Reticulon-4 receptor-like 2 (RTN4RL2), Macaca mulatta [F7GD14]

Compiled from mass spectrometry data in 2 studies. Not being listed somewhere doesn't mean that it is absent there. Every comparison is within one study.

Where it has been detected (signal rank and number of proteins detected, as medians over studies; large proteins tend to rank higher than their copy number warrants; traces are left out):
cerebrospinal fluid [rank 470 of 750 (1 study)]
frontal pole [rank 1800 of 6000 (1 study)]
superior temporal gyrus [rank 1800 of 6000 (1 study)]
supramarginal gyrus [rank 2000 of 6200 (1 study)]
hippocampus [rank 2800 of 5800 (1 study)]